Title: Cupriavidus necator Carbamoyltransferase HypF homolog (hypF1)

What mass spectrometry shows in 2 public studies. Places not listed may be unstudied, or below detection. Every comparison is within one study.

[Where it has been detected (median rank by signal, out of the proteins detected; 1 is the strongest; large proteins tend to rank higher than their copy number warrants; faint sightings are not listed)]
cultured cells  rank 580 of 3100 (2 studies, 290 to 880)

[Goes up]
5% CO2 vs 0.05% CO2, in Cupriavidus necator H16 strain 2071 autotrophic cultures: 3-fold (n=3)

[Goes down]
dilution rate 0.25 per h vs 0.05 per h, both fructose-limited, in Cupriavidus necator H16 cells from substrate-limited chemostats: 2.6-fold (n=4)